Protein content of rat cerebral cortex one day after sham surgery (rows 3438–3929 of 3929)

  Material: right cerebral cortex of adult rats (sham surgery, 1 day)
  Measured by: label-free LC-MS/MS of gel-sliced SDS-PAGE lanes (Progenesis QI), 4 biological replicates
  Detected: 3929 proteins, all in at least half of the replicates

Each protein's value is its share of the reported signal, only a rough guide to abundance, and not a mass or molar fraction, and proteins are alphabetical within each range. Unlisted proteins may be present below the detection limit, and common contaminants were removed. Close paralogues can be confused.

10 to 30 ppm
gene_or_accession	name
A0A096MJP4	
A0A096MJX1	
A0A0G2JT88	
A0A0G2JTJ9	
A0A0G2JU92	
A0A0G2JY30	
A0A0G2K3V4	
A0A0G2K700	
A0A0G2K7M2	
A0A0G2KAN1	
A0A0G2KAW4	
A0A0H2UI14	
A0A0U1RRR6	
Abcd2	ATP-binding cassette sub-family D member 2
Abcf3	ATP-binding cassette sub-family F member 3
Acadm	Medium-chain specific acyl-CoA dehydrogenase, mitochondrial
Acap3	Arf-GAP with coiled-coil, ANK repeat and PH domain-containing protein
Acat2	Acetyl-CoA acetyltransferase 2
Acin1	Apoptotic chromatin condensation inducer in the nucleus
Actl6a	Actin-like protein 6A
Akap9	A-kinase anchoring protein 9
Aldh16a1	Aldehyde dehydrogenase family 16 member A1
Aldh1a1	Aldehyde dehydrogenase 1 family, member A1
Aldh3a1	Aldehyde dehydrogenase, dimeric NADP-preferring
Amer2	APC membrane recruitment protein 2
Ano10	Anoctamin
Aox3	Aldehyde oxidase 3
Arfgap2	ADP-ribosylation factor GTPase-activating protein 2
Arhgap25	Rho GTPase activating protein 25
Arhgap33	Rho GTPase-activating protein 33
Armcx3	Armadillo repeat-containing X-linked protein 3
Asph	Aspartyl/asparaginyl beta-hydroxylase
B1WC88	UPF0729 protein C18orf32 homolog
Calcoco1	Calcium-binding and coiled-coil domain-containing protein 1
Cbx5	Cbx5 protein
Cd68	Macrosialin
Celf1	CUGBP Elav-like family member 1
Cgref1	Cell growth regulator with EF hand domain protein 1
Chn1	Chimaerin
Clasp1	Cytoplasmic linker associated protein 1
Cnst	Consortin, connexin sorting protein
Col3a1	Collagen alpha-1(III) chain
Cpeb3	Cytoplasmic polyadenylation element binding protein 3
Cpox	Oxygen-dependent coproporphyrinogen-III oxidase, mitochondrial
Cracd	Capping protein inhibiting regulator of actin dynamics
Cyb5d2	Neuferricin
Cyp7b1	25/26-hydroxycholesterol 7alpha-hydroxylase
D4A7Y9	
D4AEG2	
Dagla	Diacylglycerol lipase-alpha
Dcakd	Dephospho-CoA kinase domain-containing protein
Ddx39a	ATP-dependent RNA helicase DDX39A
Ddx46	Probable ATP-dependent RNA helicase DDX46
Deptor	DEP domain containing MTOR-interacting protein
Des	Desmin
Dhodh	Dihydroorotate dehydrogenase (quinone), mitochondrial
Dhx57	RNA helicase
Dnajc10	DnaJ homolog subfamily C member 10
Dohh	Deoxyhypusine hydroxylase
Efl1	Elongation factor-like GTPase 1
Eif2a	Eukaryotic translation initiation factor 2A
Eif2b3	Translation initiation factor eIF2B subunit gamma
Eif5b	Eukaryotic translation initiation factor 5B
Elfn1	Extracellular leucine-rich repeat and fibronectin type III domain containing 1
Enpep	Glutamyl aminopeptidase
Entpd1	Ectonucleoside triphosphate diphosphohydrolase 1
Epn2	Epsin 2
Fen1	Flap endonuclease 1
Fhod3	Formin homology 2 domain containing 3
Flad1	FAD synthase
Fmnl1	Formin-like 1
Fuca1	Alpha-L-fucosidase
Fv1	Friend virus susceptibility 1
Gabra4	Gamma-aminobutyric acid receptor subunit alpha-4
Gabrb1	Gamma-aminobutyric acid receptor subunit beta-1
Garnl3	GTPase activating Rap/RanGAP domain-like 3
Gcc2	GRIP and coiled-coil domain-containing protein 2
GCYA3_RAT	
Gipc1	PDZ domain-containing protein GIPC1
Gkap1	G kinase-anchoring protein 1
Gmfg	Glia maturation factor gamma
Gnl1	Guanine nucleotide-binding protein-like 1
Golga2	Golgin A2
Golga5	Golgin subfamily A member 5
Gpt	Alanine aminotransferase 1
Gsdme	Gasdermin E
Hdlbp	Vigilin
Heatr5b	HEAT repeat-containing protein 5B
Hecw1	HECT-type E3 ubiquitin transferase
Hk2	Hexokinase-2
Hmox1	Heme oxygenase 1
Hs1bp3	HCLS1-binding protein 3
Hspa2	Heat shock-related 70 kDa protein 2
Irf2bpl	Interferon regulatory factor 2 binding protein-like
Itgb8	Integrin beta
Itih1	Inter-alpha-trypsin inhibitor heavy chain H1
Itih4	Inter-alpha-trypsin inhibitor heavy chain 4
Itm2b	Integral membrane protein 2B
Itpr2	Inositol 1,4,5-trisphosphate-gated calcium channel ITPR2
Kctd1	Potassium channel tetramerization domain containing 1
Kit	Mast/stem cell growth factor receptor
Lama2	Laminin subunit alpha 2
Lgals3bp	Galectin-3-binding protein
Lgi3	Leucine-rich repeat LGI family, member 3
Lrrfip2	Leucine-rich repeat flightless-interacting protein 2
Luc7l1	LUC7-like (S. cerevisiae)
Lysmd1	LysM and putative peptidoglycan-binding domain-containing protein 1
Lzic	Protein LZIC
Magi2	Membrane-associated guanylate kinase, WW and PDZ domain-containing protein 2
Map7	Microtubule-associated protein 7
Map9	Microtubule-associated protein 9
Mavs	Mitochondrial antiviral-signaling protein
Mboat7	Leukocyte receptor cluster member 4
Mios	Meiosis regulator for oocyte development
Mrc1	Macrophage mannose receptor 1
Mtm1	Myotubularin
Mtmr6	Phosphatidylinositol-3,5-bisphosphate 3-phosphatase MTMR6
Mug1	Murinoglobulin-1
Mvb12b	Multivesicular body subunit 12B
Mvk	Mevalonate kinase
Mx1/Mx3	Interferon-induced GTP-binding protein Mx1
Mycbp2	E3 ubiquitin-protein ligase MYCBP2
Naprt	Nicotinate phosphoribosyltransferase
Nccrp1	F-box only protein 50
Ncoa7	Nuclear receptor coactivator 7
Ndufaf1	Complex I intermediate-associated protein 30, mitochondrial
Ndufaf7	Protein arginine methyltransferase NDUFAF7, mitochondrial
Nlrx1	NLR family member X1
Ns5atp4	LOC361985 protein
Nudt18	8-oxo-dGDP phosphatase NUDT18
Nup160	Nucleoporin 160
Nup214	Nucleoporin 214
Nup50	Nucleoporin 50
Nup98	Nuclear pore complex protein Nup98-Nup96
Nyap2	Neuronal tyrosine-phosphorylated phosphoinositide-3-kinase adaptor 2
O62934	MHC class Ib alpha chain
Ogfr	Opioid growth factor receptor
Osbpl10	Oxysterol-binding protein
Oscp1	Protein OSCP1
Pcbd1	Pterin-4-alpha-carbinolamine dehydratase
Pdxdc1	Pyridoxal-dependent decarboxylase domain-containing protein 1
Pelo	Protein pelota homolog
Pex14	Peroxisomal membrane protein PEX14
Plcb3	1-phosphatidylinositol 4,5-bisphosphate phosphodiesterase beta-3
Plekha1	Pleckstrin homology domain containing A1
Plin2	Perilipin
Plin4	Perilipin 4
Ppcs	Phosphopantothenate--cysteine ligase
Ppp3cc	Serine/threonine-protein phosphatase
Prex1	Phosphatidylinositol-3,4,5-trisphosphate-dependent Rac exchange factor 1
Prex2	Phosphatidylinositol 3,4,5-trisphosphate-dependent Rac exchanger 2 protein
Prkci	Protein kinase C iota type
Psmd5	26S proteasome non-ATPase regulatory subunit 5
Ptgfrn	Prostaglandin F2 receptor negative regulator
Pygm	Alpha-1,4 glucan phosphorylase
Q3V5X8	
Q5BK47	
Q63030	Rat alpha-smooth muscle actin mRNA
Q6P9W2	
Q9JMB3	
R3hdm2	R3H domain containing 2
Rab27a	Ras-related protein Rab-27A
Rab33b	small monomeric GTPase
Rac3	Rac family small GTPase 3
Rasal2	RAS protein activator like 2
Rbmy1j	RNA binding motif protein Y-linked
Rdh13	NADP-retinol dehydrogenase
Renbp	N-acylglucosamine 2-epimerase
Rgs12	Regulator of G-protein signaling 12
Rictor	RPTOR independent companion of MTOR, complex 2
Rilpl1	RILP-like protein 1
Rnf7	cullin-RING-type E3 NEDD8 transferase
Rpp30	Ribonuclease P/MRP subunit p30
Rprd1b	Regulation of nuclear pre-mRNA domain-containing protein
Sbf2	SET binding factor 2
Scfd2	Sec1 family domain containing 2
Scn8a	Sodium channel protein
Scrib	Protein scribble homolog
Sec16a	Protein transport protein sec16
Selenbp1	Methanethiol oxidase
Serpinc1	Antithrombin-III
Slc4a10	Sodium-driven chloride bicarbonate exchanger
Sltm	SAFB-like transcription modulator
Smpdl3b	Acid sphingomyelinase-like phosphodiesterase
Sntb2	Beta-2-syntrophin
Snx15	Sorting nexin-15
Snx17	Sorting nexin-17
Son	Protein SON
Spata2L	Spermatogenesis associated 2-like
Specc1	Sperm antigen with calponin homology and coiled-coil domains 1
Stmn2	Stathmin-2
Stx16	Syntaxin 16
Stx17	Syntaxin-17
Sympk	Symplekin scaffold protein
Tars3	threonine--tRNA ligase
Tbc1d15	TBC1 domain family, member 15
Tecpr2	Tectonin beta-propeller repeat containing 2
Thnsl1	Threonine synthase-like 1 (S. cerevisiae)
Thoc2	THO complex subunit 2
Thsd7a	Thrombospondin type-1 domain-containing protein 7A
Tmem176b	Transmembrane protein 176B
Tra2a	Transformer-2 protein homolog alpha
Traf3	TNF receptor-associated factor
Trim25	E3 ubiquitin/ISG15 ligase TRIM25
Trim32	E3 ubiquitin-protein ligase TRIM32
Trnt1	CCA tRNA nucleotidyltransferase 1, mitochondrial
Ttc7b	Tetratricopeptide repeat domain 7B
Tuba8	Tubulin alpha-8 chain
Txndc5	Thioredoxin domain-containing protein 5
Ubr1	E3 ubiquitin-protein ligase
Unc80	Unc-80 homolog, NALCN channel complex subunit
Usp12	ubiquitinyl hydrolase 1
Usp8	Ubiquitin carboxyl-terminal hydrolase 8
Vipas39	Spermatogenesis-defective protein 39 homolog
Vps13d	Vacuolar protein sorting 13 homolog D
Wdr26	WD repeat-containing protein 26
Wdr5	WD repeat-containing protein 5
Xdh	Xanthine dehydrogenase/oxidase
Xpo4	Exportin-4
Xrn1	5'-3' exoribonuclease 1
Zer1	Protein zer-1 homolog
Zfyve1	Zinc finger FYVE domain-containing protein 1
Zyx	Zyxin

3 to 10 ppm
gene_name	name
A0A096MIX1	
A0A0A0MXW9	
A0A0G2JSQ4	
A0A0G2JUZ5	
A0A0G2K3G9	
A0A0G2K3I0	
A0A0G2K3V7	
A0A0G2K5S4	
A0A0G2K714	
Aars2	Alanine--tRNA ligase, mitochondrial
Abl2	Tyrosine-protein kinase
Ace	Angiotensin-converting enzyme
Acp5	Tartrate-resistant acid phosphatase type 5
Adgrg1	Adhesion G-protein coupled receptor G1
Adpgk	ADP-dependent glucokinase
Ago1	Protein argonaute-1
Ahi1	Jouberin
Akap17a	A-kinase anchoring protein 17A
Aldh1a2	Retinal dehydrogenase 2
Amdhd2	N-acetylglucosamine-6-phosphate deacetylase
Ankrd17	Ankyrin repeat domain-containing protein 17
Ankrd28	Ankyrin repeat domain 28
Ap3m1	AP-3 complex subunit mu-1
Apob	Apolipoprotein B-100
Arhgap45	Rho GTPase activating protein 45
Arhgef18	Rho/Rac guanine nucleotide exchange factor 18
Arid1a	AT-rich interaction domain 1A
Atg2a	Autophagy related 2A
Atg5	Autophagy protein 5
Atp6v1b1	Vacuolar proton pump subunit B
Atp8a2	Phospholipid-transporting ATPase
Atrx	Transcriptional regulator ATRX
Bag3	BAG family molecular chaperone regulator 3
Bdh2	Dehydrogenase/reductase SDR family member 6
Bmp2k	BMP-2 inducible kinase
Bmpr2	receptor protein serine/threonine kinase
Bod1l1	Biorientation of chromosomes in cell division 1-like 1
Ca1	Carbonic anhydrase 1
Cacnb1	Voltage-dependent L-type calcium channel subunit beta-1
Capn1	Calpain-1 catalytic subunit
Ccar1	Cell division cycle and apoptosis regulator protein 1
Ccdc115	Vacuolar ATPase assembly protein VMA22
Ccdc136	Coiled-coil domain containing 136
Cdc5l	Cell division cycle 5-like protein
Cdk17	cyclin-dependent kinase
Celsr1	Cadherin EGF LAG seven-pass G-type receptor 1
Ces1c	Carboxylesterase 1C
Clic5	Chloride intracellular channel protein 5
Clip3	CAP-GLY domain containing linker protein 3
Clpx	ATP-dependent clpX-like chaperone, mitochondrial
Cobll1	Cordon-bleu WH2 repeat protein-like 1
Col12a1	Collagen type XII alpha 1 chain
Col15a1	Collagen type XV alpha 1 chain
Col4a5	Collagen type IV alpha 5 chain
Col4a6	Collagen type IV alpha 6 chain
Coq8b	Atypical kinase COQ8B, mitochondrial
Cryzl1	Crystallin zeta like 1
Csnk1e	non-specific serine/threonine protein kinase
Cstf2	Cleavage stimulation factor subunit 2
Cth	Cystathionine gamma-lyase
Cul9	Cullin-9
D3ZPT0	
D4A1F3	
Ddx42	ATP-dependent RNA helicase DDX42
Dennd4a	DENN domain containing 4A
Dera	deoxyribose-phosphate aldolase
Dhfr	Dihydrofolate reductase
Dhx29	ATP-dependent RNA helicase DHX29
Dhx36	ATP-dependent DNA/RNA helicase DHX36
Dmd	Dystrophin
Dusp15	Dual specificity protein phosphatase 15
Dvl1	Segment polarity protein dishevelled homolog DVL-1
Eif2ak2	Eukaryotic translation initiation factor 2-alpha kinase 2
Eif2b4	Translation initiation factor eIF2B subunit delta
Emilin1	Elastin microfibril interfacer 1
Epg5	Ectopic P-granules 5 autophagy tethering factor
Exd2	Exonuclease 3'-5' domain-containing protein 2
Exosc2	Exosome complex component RRP4
F1LPJ2	
F1LUD3	
Fam98c	Family with sequence similarity 98, member C
Fbn1	Fibrillin-1
Fgf2	Fibroblast growth factor 2
Fryl	FRY like transcription coactivator
Galns	N-acetylgalactosamine-6-sulfatase
Gbp2	Guanylate-binding protein 2
Git2	ARF GTPase-activating protein GIT2
Glmn	Glomulin, FKBP associated protein
Glyr1	Cytokine-like nuclear factor N-PAC
Gna12	Guanine nucleotide-binding protein subunit alpha-12
Gsdmd	Gasdermin D
H1f10	H1.10 linker histone
Hdhd5	Haloacid dehalogenase like hydrolase domain containing 5
Hexa	Beta-hexosaminidase subunit alpha
Hmgcl	Hydroxymethylglutaryl-CoA lyase, mitochondrial
Hnrnpm	Heterogeneous nuclear ribonucleoprotein M
Hsbp1	Heat shock factor-binding protein 1
Hspa1l	Heat shock 70 kDa protein 1-like
Hspa8	Heat shock cognate 71 kDa protein
Hyi	Putative hydroxypyruvate isomerase
Ifit3	Interferon-induced protein with tetratricopeptide repeats 3
Igf2r	Cation-independent mannose-6-phosphate receptor
Igg-2a	Ig gamma-2A chain C region
Igh-6	Igh-6 protein
Igsf3	Immunoglobulin superfamily member 3
Igtp	Interferon gamma induced GTPase
Inpp5j	Phosphatidylinositol 4,5-bisphosphate 5-phosphatase A
Itga1	Integrin alpha-1
Itga5	Integrin subunit alpha 5
Itih2	Inter-alpha-trypsin inhibitor heavy chain 2
Jcad	Junctional cadherin 5 associated
Kdelr1	ER lumen protein-retaining receptor 1
Kif1b	plus-end-directed kinesin ATPase
Kif3c	Kinesin-like protein
Klc4	Kinesin light chain 4
Klk1c6	tissue kallikrein
Kng1	Kininogen-1
Lactb2	Endoribonuclease LACTB2
Lemd3	Inner nuclear membrane protein Man1
Lgals5	Galectin 5
LOC641544	Ribonuclease inhibitor
Lrfn1	Leucine-rich repeat and fibronectin type III domain-containing protein 1
Lrig1	Leucine-rich repeats and immunoglobulin-like domains 1
Lsp1	Lymphocyte specific 1, isoform CRA_a
M0RD03	
Macroh2a2	Core histone macro-H2A
Mad1l1	Mitotic arrest deficient 1 like 1
Maged1	Melanoma-associated antigen D1
Maged2	Melanoma-associated antigen D1
Map3k5	mitogen-activated protein kinase kinase kinase
Map4k4	non-specific serine/threonine protein kinase
Mark3	non-specific serine/threonine protein kinase
Mark4	non-specific serine/threonine protein kinase
Mbd3	Mbd3 protein
Mms19	MMS19 nucleotide excision repair protein
Mrps27	Small ribosomal subunit protein mS27
Mta1	Metastasis associated 1
Mtcl1	Microtubule crosslinking factor 1
Mtrex	Exosome RNA helicase MTR4
Mvd	Diphosphomevalonate decarboxylase
Myo7a	Myosin VIIA
Myof	Myoferlin
Nacad	NAC alpha domain containing
Nckap1l	NCK associated protein 1 like
Nek9	non-specific serine/threonine protein kinase
Nelfb	Negative elongation factor complex member B
Nhlrc2	NHL repeat-containing protein 2
Nop58	Nucleolar protein 58
Nt5c1a	5'-nucleotidase, cytosolic IA
Ntm	Neurotrimin
Ntmt1	N-terminal Xaa-Pro-Lys N-methyltransferase 1
Nup85	Nuclear pore complex protein Nup85
Pacsin2	Protein kinase C and casein kinase substrate in neurons 2 protein
Parp1	Poly [ADP-ribose] polymerase 1
Parp9	Parp9 protein
Parva	Alpha-parvin
Pccb	Propionyl-CoA carboxylase beta chain, mitochondrial
Pcolce	Procollagen C-endopeptidase enhancer 1
Pde12	2',5'-phosphodiesterase 12
Pds5a	Sister chromatid cohesion protein PDS5 homolog A
Pgm5	Phosphoglucomutase-like protein 5
Phaf1	Phagosome assembly factor 1
Phldb1	Pleckstrin homology-like domain, family B, member 1
Pigs	GPI-anchor transamidase component PIGS
Pkhd1	Fibrocystin
Pkn1	Serine/threonine-protein kinase N1
Pkp1	Plakophilin-1
Plcd3	Phosphoinositide phospholipase C
Plcg2	1-phosphatidylinositol 4,5-bisphosphate phosphodiesterase gamma
Plxnc1	Plexin-C1
Pnpla8	Patatin-like phospholipase domain containing 8
Pof1b	POF1B, actin binding protein
Polr2b	DNA-directed RNA polymerase subunit beta
Ppfia4	Liprin-alpha-4
Ppic	Peptidyl-prolyl cis-trans isomerase
Ppip5k1	Inositol hexakisphosphate and diphosphoinositol-pentakisphosphate kinase
Ppm1b	Protein phosphatase 1B
Ppp2r5a	Serine/threonine-protein phosphatase 2A 56 kDa regulatory subunit
Prkag2	Protein kinase AMP-activated non-catalytic subunit gamma 2
Prph	Peripherin
Ptpre	Receptor-type tyrosine-protein phosphatase epsilon
Q5M849	
Q62603	non-specific serine/threonine protein kinase
Q6AXW2	
Rabgap1l	RAB GTPase activating protein 1-like
Rcc1	Regulator of chromosome condensation 1
Reln	Reelin
Retreg3	Fam134c protein
Retsat	All-trans-retinol 13,14-reductase
Ric8a	Chaperone Ric-8A
Rig1	RNA helicase
Rnf123	RING-type E3 ubiquitin transferase
Rnf31	RBR-type E3 ubiquitin transferase
Rpap3	RNA polymerase II-associated protein 3
Rpia	Ribose-5-phosphate isomerase
Rsf1	Remodeling and spacing factor 1
Safb2	Scaffold attachment factor B2
Scp2	Sterol carrier protein 2
Scrn3	Secernin 3
Serpina3n	Serine (or cysteine) peptidase inhibitor, clade A (alpha-1 antiproteinase, antitrypsin), member 3J
Serpinf1	Serine (Or cysteine) peptidase inhibitor, clade F, member 1
Sh3bp1	SH3 domain-binding protein 1
Shmt2	Serine hydroxymethyltransferase
Slc25a44	Solute carrier family 25, member 44
Slc4a8	Electroneutral sodium bicarbonate exchanger 1
Stat2	Signal transducer and activator of transcription
Strip2	Striatin interacting protein 2
Syap1	Synapse-associated protein 1
Synm	Synemin
Syt5	Synaptotagmin-5
Tacc1	Transforming, acidic coiled-coil containing protein 1
Taok1	non-specific serine/threonine protein kinase
Tdrp	Testis development-related protein
Tes	Testin
Th	Tyrosine 3-monooxygenase
Thnsl2	Threonine synthase-like 2
Tmed4	Tmed4 protein
Tmlhe	Trimethyllysine dioxygenase, mitochondrial
Tns1	Tensin 1
Trappc12	Trafficking protein particle complex subunit 12
Trhde	Thyrotropin-releasing hormone-degrading ectoenzyme
Trip11	Thyroid hormone receptor interactor 11
Trmu	Mitochondrial tRNA-specific 2-thiouridylase 1
Tuba3a	Tubulin alpha-3 chain
Tut7	RNA uridylyltransferase
Txlna	Taxilin alpha
Txnrd1	Thioredoxin reductase 1, cytoplasmic
Uaca	Uveal autoantigen with coiled-coil domains and ankyrin repeats
Ugt1a7	UDP-glucuronosyltransferase 1A7
Upf2	UPF2, regulator of nonsense mediated mRNA decay
Vav1	Proto-oncogene vav
Wdr81	WD repeat-containing protein 81
Yme1l1	ATP-dependent zinc metalloprotease YME1L1
Zfp638	Zinc finger protein 638
Zw10	Centromere/kinetochore protein zw10 homolog

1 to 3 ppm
gene_or_accession	protein
A0A096MKD5	
A0A0G2JUE4	
Apoa1	Apolipoprotein A-I
BZW2_RAT	
Cpd	Carboxypeptidase D
Cpne3	Copine 3
Cpne8	Copine-8
Cybb	NADPH oxidase 2
Dync1li2	Dynein light intermediate chain
Gnb3	Guanine nucleotide-binding protein G(I)/G(S)/G(T) subunit beta-3
Gpx8	Glutathione peroxidase
Gstm7	Glutathione S-transferase
Gstp3	Glutathione S-transferase
Herc2	E3 ubiquitin-protein ligase HERC2
Hmgb2	High mobility group protein B2
Ints3	Integrator complex subunit 3
Kcna4	Potassium voltage-gated channel subfamily A member 4
Kng2	Kininogen 1
Kpna5	Importin subunit alpha-6
Kpna6	Importin subunit alpha
Mdn1	Midasin
Mir100hgl	Glyceraldehyde-3-phosphate dehydrogenase
Myo1f	Myosin IF
P09005	Serine protease inhibitor 2.1
Ppp2r1b	Serine/threonine-protein phosphatase 2A 65 kDa regulatory subunit A beta isoform
Ptprs	Receptor-type tyrosine-protein phosphatase S
Q78E94	Na-Ca exchanger isoform NACA5
Smarcc1	SWI/SNF related, matrix associated, actin dependent regulator of chromatin, subfamily c, member 1

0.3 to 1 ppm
gene_or_accession	protein_name
Anxa8	Annexin A8
Cdon	Cell adhesion molecule-related/down-regulated by oncogenes
J7JVB9	Mx2
Plec	Plectin
Q5U330	

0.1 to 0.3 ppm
gene_name	protein
Atl3	Atlastin GTPase 3